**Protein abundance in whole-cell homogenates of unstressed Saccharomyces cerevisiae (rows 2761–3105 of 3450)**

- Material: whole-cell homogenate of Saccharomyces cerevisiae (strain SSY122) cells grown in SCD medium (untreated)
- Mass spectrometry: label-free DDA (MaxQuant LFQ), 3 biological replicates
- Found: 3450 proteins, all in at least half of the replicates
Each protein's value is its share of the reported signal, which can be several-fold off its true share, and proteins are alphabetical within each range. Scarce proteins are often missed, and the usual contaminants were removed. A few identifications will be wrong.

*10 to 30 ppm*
- ADA2 (SAGA complex subunit ADA2)
- AIM10 (Probable proline--tRNA ligase, mitochondrial)
- AIM25 (Altered inheritance rate of mitochondria protein 25)
- AIR1 (Protein AIR1)
- ALG13 (UDP-N-acetylglucosamine transferase subunit ALG13)
- ALG3 (Dol-P-Man:Man(5)GlcNAc(2)-PP-Dol alpha-1,3-mannosyltransferase)
- ALG6 (Dolichyl pyrophosphate Man9GlcNAc2 alpha-1,3-glucosyltransferase)
- ALG8 (Dolichyl pyrophosphate Glc1Man9GlcNAc2 alpha-1,3-glucosyltransferase)
- APM1 (AP-1 complex subunit mu-1-I)
- ARE1 (Sterol O-acyltransferase 1)
- ARG2 (Amino-acid acetyltransferase, mitochondrial)
- ARL3 (ADP-ribosylation factor-like protein 3)
- ATG11 (Autophagy-related protein 11)
- ATG20 (Autophagy-related protein 20)
- AVO1 (Target of rapamycin complex 2 subunit AVO1)
- AVT7 (Vacuolar amino acid transporter 7)
- BCD1 (Box C/D snoRNA protein 1)
- BEM1 (Bud emergence protein 1)
- BET2 (Geranylgeranyl transferase type-2 subunit beta)
- BMT5 (25S rRNA (uridine(2634)-N(3))-methyltransferase)
- BNI4 (Protein BNI4)
- BRN1 (Condensin complex subunit 2)
- BUD6 (Bud site selection protein 6)
- BUD9 (Bud site selection protein 9)
- BUL1 (Ubiquitin ligase-binding protein BUL1)
- CAC2 (Chromatin assembly factor 1 subunit B)
- CAF40 (Protein CAF40)
- CBP1 (Cytochrome B pre-mRNA-processing protein 1)
- CCL1 (Cyclin CCL1)
- CCM1 (Mitochondrial 15S rRNA processing factor CCM1)
- CHS2 (Chitin synthase 2)
- CMC1 (COX assembly mitochondrial protein)
- CMK2 (Calcium/calmodulin-dependent protein kinase II)
- COA1 (Cytochrome c oxidase assembly factor 1)
- COG2 (Conserved oligomeric Golgi complex subunit 2)
- COG3 (Conserved oligomeric Golgi complex subunit 3)
- COG6 (Conserved oligomeric Golgi complex subunit 6)
- COQ11 (MIOREX complex component 2)
- COQ4 (Ubiquinone biosynthesis protein COQ4, mitochondrial)
- COS6 (Protein COS6)
- COX20 (Cytochrome c oxidase assembly protein COX20, mitochondrial)
- CPR8 (Peptidyl-prolyl cis-trans isomerase CYP8)
- CSG2 (Mannosyl phosphorylinositol ceramide synthase regulatory protein CSG2)
- CUE3 (RQC trigger complex subunit CUE3)
- CWC15 (Pre-mRNA-splicing factor CWC15)
- CWC24 (Pre-mRNA-splicing factor CWC24)
- CYK3 (Cytokinesis protein 3)
- DAD1 (DASH complex subunit DAD1)
- DAD2 (DASH complex subunit DAD2)
- DAD3 (DASH complex subunit DAD3)
- DAM1 (DASH complex subunit DAM1)
- DBF20 (Serine/threonine-protein kinase DBF20)
- DBR1 (Lariat debranching enzyme)
- DMA1 (E3 ubiquitin-protein ligase DMA1)
- DML1 (Protein DML1)
- DPP1 (Diacylglycerol pyrophosphate phosphatase 1)
- DSS4 (Protein DSS4)
- DUN1 (DNA damage response protein kinase DUN1)
- DUS4 (tRNA-dihydrouridine(20a/20b) synthase [NAD(P)+])
- EBS1 (Nonsense-mediated mRNA decay factor EBS1)
- ECM21 (Protein ECM21)
- ECM5 (Protein ECM5)
- EDC1 (Enhancer of mRNA-decapping protein 1)
- ENB1 (Siderophore iron transporter ENB1)
- ENT4 (Epsin-4)
- EOS1 (N-glycosylation protein EOS1)
- FAB1 (1-phosphatidylinositol 3-phosphate 5-kinase FAB1)
- FBP26 (Fructose-2,6-bisphosphatase)
- FET4 (Low-affinity Fe(2+) transport protein)
- FMP46 (Putative redox protein FMP46, mitochondrial)
- FOB1 (DNA replication fork-blocking protein FOB1)
- FOL3 (Dihydrofolate synthetase)
- FRQ1 (Calcium-binding protein NCS-1)
- FTH1 (Iron transporter FTH1)
- FYV7 (rRNA-processing protein FYV7)
- FZF1 (Zinc finger protein FZF1)
- GAL2 (Galactose transporter)
- GCN2 (eIF-2-alpha kinase GCN2)
- GEP7 (Genetic interactor of prohibitin 7, mitochondrial)
- GPH1 (Glycogen phosphorylase)
- GTB1 (Glucosidase 2 subunit beta)
- GTR2 (GTP-binding protein GTR2)
- GYL1 (Probable GTPase-activating protein GYL1)
- HAA1 (Transcriptional activator HAA1)
- HCS1 (DNA polymerase alpha-associated DNA helicase A)
- HFI1 (SAGA complex subunit HFI1)
- HIP1 (Histidine permease)
- HIT1 (Protein HIT1)
- HMG2 (3-hydroxy-3-methylglutaryl-coenzyme A reductase 2)
- HPC2 (Histone promoter control protein 2)
- HRD3 (ERAD-associated E3 ubiquitin-protein ligase component HRD3)
- HSF1 (Heat shock transcription factor)
- HSV2 (SVP1-like protein 2)
- HUL5 (E3 ubiquitin-protein ligase HUL5)
- HXT5 (Probable glucose transporter HXT5)
- IES1 (Ino eighty subunit 1)
- IES3 (Ino eighty subunit 3)
- IES4 (Ino eighty subunit 4)
- IES5 (Ino eighty subunit 5)
- IMP2' (Sugar utilization regulatory protein IMP2)
- IOC2 (ISWI one complex protein 2)
- IPT1 (Inositolphosphotransferase 1)
- IRC20 (Uncharacterized ATP-dependent helicase IRC20)
- IRE1 (Serine/threonine-protein kinase/endoribonuclease IRE1)
- ISM1 (Isoleucine--tRNA ligase, mitochondrial)
- ISN1 (IMP-specific 5'-nucleotidase 1)
- IST3 (U2 snRNP component IST3)
- JLP2 (Protein JLP2)
- KIN2 (Serine/threonine-protein kinase KIN2)
- KIN4 (Serine/threonine-protein kinase KIN4)
- KOG1 (Target of rapamycin complex 1 subunit KOG1)
- KRE28 (Outer kinetochore KNL1 complex subunit KRE28)
- KSS1 (Mitogen-activated protein kinase KSS1)
- LAG2 (Cullin-associated NEDD8-dissociated protein 1 homolog)
- LDO16 (Lipid droplet organization protein LDO16)
- LIP1 (Ceramide synthase subunit LIP1)
- LMO1 (ELMO family protein LMO1)
- LOT6 (NAD(P)H-dependent FMN reductase LOT6)
- LST8 (Target of rapamycin complex subunit LST8)
- MAD2 (Mitotic spindle checkpoint component MAD2)
- MAG2 (E3 ubiquitin-protein ligase MAG2)
- MAK10 (N-alpha-acetyltransferase 35, NatC auxiliary subunit)
- MBA1 (Inner membrane mitoribosome receptor MBA1, mitochondrial)
- MCM1 (Pheromone receptor transcription factor)
- MCM16 (Inner kinetochore subunit MCM16)
- MDL1 (ATP-dependent permease MDL1, mitochondrial)
- MDL2 (ATP-dependent permease MDL2, mitochondrial)
- MDM10 (Mitochondrial distribution and morphology protein 10)
- MDM35 (Mitochondrial distribution and morphology protein 35)
- MDR1 (GTPase-activating protein GYP2)
- MDV1 (Mitochondrial division protein 1)
- MED4 (Mediator of RNA polymerase II transcription subunit 4)
- MEH1 (Protein MEH1)
- MEP2 (Ammonium transporter MEP2)
- MET8 (Siroheme biosynthesis protein MET8)
- MHP1 (MAP-homologous protein 1)
- MIG1 (Regulatory protein MIG1)
- MNL2 (Putative endoplasmic reticulum mannosidase MNL2)
- MPH1 (ATP-dependent DNA helicase MPH1)
- MPM1 (Mitochondrial peculiar membrane protein 1)
- MPP6 (M-phase phosphoprotein 6 homolog)
- MRPL39 (Large ribosomal subunit protein bL33m)
- MRS1 (Mitochondrial RNA-splicing protein MRS1)
- MSC1 (Meiotic sister chromatid recombination protein 1)
- MSC2 (Probable zinc transporter MSC2)
- MSF1 (Phenylalanine--tRNA ligase, mitochondrial)
- MSK1 (Lysine--tRNA ligase, mitochondrial)
- MSL5 (Branchpoint-bridging protein)
- MSP1 (Outer mitochondrial transmembrane helix translocase)
- MSS4 (Phosphatidylinositol 4-phosphate 5-kinase MSS4)
- MST1 (Threonine--tRNA ligase, mitochondrial)
- MSY1 (Tyrosine--tRNA ligase, mitochondrial)
- MUD2 (Splicing factor MUD2)
- NAF1 (H/ACA ribonucleoprotein complex non-core subunit NAF1)
- NAT2 (Putative N-terminal acetyltransferase 2)
- NGL1 (RNA exonuclease NGL1)
- NGR1 (Negative growth regulatory protein NGR1)
- NOP19 (Nucleolar protein 19)
- NSE3 (Non-structural maintenance of chromosome element 3)
- NTA1 (Protein N-terminal amidase)
- NUT2 (Mediator of RNA polymerase II transcription subunit 10)
- OCA5 (Oxidant-induced cell-cycle arrest protein 5)
- OCT1 (Mitochondrial intermediate peptidase)
- OM45 (Mitochondrial outer membrane protein OM45)
- PAN3 (PAN2-PAN3 deadenylation complex subunit PAN3)
- PCF11 (Protein PCF11)
- PEF1 (Peflin)
- PEX30 (Peroxisomal membrane protein PEX30)
- PGA1 (GPI mannosyltransferase 2 subunit PGA1)
- PHA2 (Probable prephenate dehydratase)
- PHO23 (Transcriptional regulatory protein PHO23)
- PHO87 (Inorganic phosphate transporter PHO87)
- PIB2 (Glutamine sensor PIB2)
- PIC2 (Mitochondrial phosphate carrier protein 2)
- PMT3 (Dolichyl-phosphate-mannose--protein mannosyltransferase 3)
- PMT7 (Probable dolichyl-phosphate-mannose--protein mannosyltransferase 7)
- POL2 (DNA polymerase epsilon catalytic subunit A)
- POL31 (DNA polymerase delta small subunit)
- PPH3 (Serine/threonine-protein phosphatase 4 catalytic subunit)
- PPM2 (tRNA wybutosine-synthesizing protein 4)
- PPZ2 (Serine/threonine-protein phosphatase PP-Z2)
- PRK1 (Actin-regulating kinase PRK1)
- PRP11 (Pre-mRNA-splicing factor PRP11)
- PRP24 (U4/U6 snRNA-associated-splicing factor PRP24)
- PRP45 (Pre-mRNA-processing protein 45)
- PRP8 (Pre-mRNA-splicing factor 8)
- PSK2 (Serine/threonine-protein kinase PSK2)
- PSR1 (Phosphatase PSR1)
- PSY2 (Serine/threonine-protein phosphatase 4 regulatory subunit 3)
- PTC1 (Protein phosphatase 2C homolog 1)
- PTR2 (Peptide transporter PTR2)
- PUF2 (mRNA-binding protein PUF2)
- RAD50 (DNA repair protein RAD50)
- RAD52 (DNA repair and recombination protein RAD52)
- RAF1 (Trans-acting factor D)
- RAX1 (Bud site selection protein RAX1)
- RAX2 (Bud site selection protein RAX2)
- RER2 (Dehydrodolichyl diphosphate synthase complex subunit RER2)
- RHO4 (GTP-binding protein RHO4)
- RIB2 (Bifunctional protein RIB2)
- RIC1 (Guanine nucleotide exchange factor subunit RIC1)
- RIT1 (tRNA A64-2'-O-ribosylphosphate transferase)
- RNH201 (Ribonuclease H2 subunit A)
- RNH202 (Ribonuclease H2 subunit B)
- RQT4 (RQC trigger complex subunit RQT4)
- RSE1 (Pre-mRNA-splicing factor RSE1)
- RTC6 (Large ribosomal subunit protein bL36m)
- RTG1 (Retrograde regulation protein 1)
- RTT101 (Cullin-8)
- RXT3 (Transcriptional regulatory protein RXT3)
- SAC3 (Nuclear mRNA export protein SAC3)
- SAD1 (Pre-mRNA-splicing factor SAD1)
- SAM37 (Sorting assembly machinery 37 kDa subunit)
- SAN1 (Protein SAN1)
- SAP155 (SIT4-associating protein SAP155)
- SAT4 (Serine/threonine-protein kinase HAL4/SAT4)
- SCY1 (Protein kinase-like protein SCY1)
- SEC15 (Exocyst complex component SEC15)
- SEC2 (Rab guanine nucleotide exchange factor SEC2)
- SEC20 (Protein transport protein SEC20)
- SEC59 (Dolichol kinase)
- SEC9 (Protein transport protein SEC9)
- SGF29 (SAGA complex subunit SGF29)
- SIF2 (SIR4-interacting protein SIF2)
- SKO1 (CRE-binding bZIP protein SKO1)
- SLS1 (Sigma-like sequence protein 1, mitochondrial)
- SLU7 (Pre-mRNA-splicing factor SLU7)
- SMB1 (Small nuclear ribonucleoprotein-associated protein B)
- SNU23 (23 kDa U4/U6.U5 small nuclear ribonucleoprotein component)
- SPC110 (Spindle pole body component 110)
- SPC34 (DASH complex subunit SPC34)
- SPT8 (SAGA complex subunit SPT8)
- SRB7 (Mediator of RNA polymerase II transcription subunit 21)
- SRO77 (Lethal(2) giant larvae protein homolog SRO77)
- SSU72 (RNA polymerase II subunit A C-terminal domain phosphatase SSU72)
- STB3 (Protein STB3)
- STE12 (Protein STE12)
- SUS1 (SAGA complex subunit SUS1)
- SVP26 (Protein SVP26)
- SWA2 (Auxilin-like clathrin uncoating factor SWA2)
- SWC4 (SWR1-complex protein 4)
- TAF11 (Transcription initiation factor TFIID subunit 11)
- TAF13 (Transcription initiation factor TFIID subunit 13)
- TAF2 (Transcription initiation factor TFIID subunit 2)
- TAF3 (Transcription initiation factor TFIID subunit 3)
- TDA1 (Serine/threonine-protein kinase TDA1)
- TEX1 (Protein TEX1)
- TFB2 (General transcription and DNA repair factor IIH subunit TFB2)
- TFB4 (General transcription and DNA repair factor IIH subunit TFB4)
- TFC7 (Transcription factor tau 55 kDa subunit)
- TFG2 (Transcription initiation factor IIF subunit beta)
- TFS1 (Carboxypeptidase Y inhibitor)
- THP2 (THO complex subunit THP2)
- TIM22 (Mitochondrial import inner membrane translocase subunit TIM22)
- TRI1 (Protein TRI1)
- TRM13 (tRNA:m(4)X modification enzyme TRM13)
- TRS120 (Trafficking protein particle complex II-specific subunit 120)
- TRS85 (Trafficking protein particle complex III-specific subunit 85)
- TUB4 (Tubulin gamma chain)
- TVP23 (Golgi apparatus membrane protein TVP23)
- UBP13 (Ubiquitin carboxyl-terminal hydrolase 13)
- UPF3 (Nonsense-mediated mRNA decay protein 3)
- URK1 (Uridine kinase)
- VHS2 (Protein VHS2)
- VHS3 (Phosphopantothenoylcysteine decarboxylase subunit VHS3)
- VID22 (Vacuolar import and degradation protein 22)
- VMA16 (V-type proton ATPase subunit c'')
- VPS27 (Vacuolar protein sorting-associated protein 27)
- VTC3 (Vacuolar transporter chaperone 3 complex subunit 3)
- VTC5 (Vacuole transporter chaperone complex subunit 5)
- VTH2/VTH1 (VPS10 homolog 2)
- WHI4 (Protein WHI4)
- XDJ1 (DnaJ protein homolog XDJ1)
- XKS1 (Xylulose kinase)
- YAE1 (Protein YAE1)
- YAF9 (Protein AF-9 homolog)
- YBR220C (Uncharacterized membrane protein YBR220C)
- YDR061W (Uncharacterized ABC transporter ATP-binding protein YDR061W)
- YDR222W (SVF1-like protein YDR222W)
- YFR016C (Uncharacterized protein YFR016C)
- YFR045W (Uncharacterized mitochondrial carrier YFR045W)
- YHL017W (Uncharacterized membrane protein YHL071W)
- YIL161W (Uncharacterized protein YIL161W)
- YJL049W (Uncharacterized protein YJL049W)
- YJR142W (Uncharacterized protein YJR142W)
- YLR108C (BTB/POZ domain-containing protein YLR108C)
- YML018C (Uncharacterized vacuolar membrane protein YML018C)
- YMR124W (Uncharacterized protein YMR124W)
- YNL193W (Uncharacterized protein YNL193W)
- YNR040W (Uncharacterized protein YNR040W)
- YNR066C (Uncharacterized membrane glycoprotein YNR066C)
- YOR238W (Uncharacterized protein YOR238W)
- YPI1 (Type 1 phosphatases regulator YPI1)
- YPK9 (Vacuolar cation-transporting ATPase YPK9)
- ZNG1 (Zinc-regulated GTPase metalloprotein activator 1)

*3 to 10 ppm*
- ARP6 (Actin-like protein ARP6)
- BTS1 (Geranylgeranyl pyrophosphate synthase BTS1)
- BUD7 (Bud site selection protein 7)
- CPP1 (Lipid-anchored plasma membrane protein CPP1)
- CSE2 (Mediator of RNA polymerase II transcription subunit 9)
- CST6 (ATF/CREB activator 2)
- CWC2 (Pre-mRNA-splicing factor CWC2)
- DCG1 (Protein DCG1)
- DCK1 (DOCK-like protein 1)
- DIA4 (Serine--tRNA ligase, mitochondrial)
- EPL1 (Enhancer of polycomb-like protein 1)
- FAD1 (Flavin adenine dinucleotide synthase)
- FEX2/FEX1 (Fluoride export protein 2)
- FLC1 (Flavin carrier protein 1)
- GPC1 (Glycerophosphocholine acyltransferase 1)
- GSY2 (Glycogen [starch] synthase isoform 2)
- HIR2 (Protein HIR2)
- HSP26 (Heat shock protein 26)
- KEX2 (Kexin)
- KSP1 (Serine/threonine-protein kinase KSP1)
- LCB5 (Sphingoid long chain base kinase 5)
- MET14 (Adenylyl-sulfate kinase)
- MIX23 (Mitochondrial intermembrane space cysteine motif-containing protein MIX23)
- MLF3 (Protein MLF3)
- MOD5 (tRNA dimethylallyltransferase)
- MSN2 (Zinc finger protein MSN2)
- NNF2 (Protein NNF2)
- ORC4 (Origin recognition complex subunit 4)
- PDC2 (Protein PDC2)
- PDR1 (Transcription factor PDR1)
- PIN2 ([PSI+] induction protein 2)
- PPM1 (Leucine carboxyl methyltransferase 1)
- PRP40 (Pre-mRNA-processing protein PRP40)
- RAD5 (DNA repair protein RAD5)
- RMD1 (Sporulation protein RMD1)
- RNH1 (Ribonuclease H)
- ROY1 (Non-SCF-type F-box protein ROY1)
- SEC6 (Exocyst complex component SEC6)
- SNF6 (Transcription regulatory protein SNF6)
- SOG2 (Leucine-rich repeat-containing protein SOG2)
- SWI1 (SWI/SNF chromatin-remodeling complex subunit SWI1)
- TDA10 (Probable ATP-dependent kinase TDA10)
- YAP1801 (Clathrin coat assembly protein AP180A)
- YBL059W (Uncharacterized protein YBL059W)
- YBL081W (Uncharacterized protein YBL081W)
- YER010C (4-hydroxy-4-methyl-2-oxoglutarate aldolase)
- YGP1 (Protein YGP1)
- YKL075C (Uncharacterized protein YKL075C)
- YPR011C (Uncharacterized mitochondrial carrier YPR011C)
- ZRG17 (Protein ZRG17)